Protein-glutamine gamma-glutamyltransferase 2 (Tgm2), Cricetulus griseus

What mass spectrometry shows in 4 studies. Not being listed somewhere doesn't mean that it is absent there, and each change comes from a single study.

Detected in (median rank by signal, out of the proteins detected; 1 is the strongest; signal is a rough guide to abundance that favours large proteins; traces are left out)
- CHO-K1GS cells | rank 860 of 4700 (1 study)
- CHO-K1 cells | rank 1200 of 4400 (3 studies, 290 to 1300)

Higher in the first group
- CHO-K1 suspension cells from bioreactor cultures; late death phase vs logarithmic phase: 5.7x (n=2)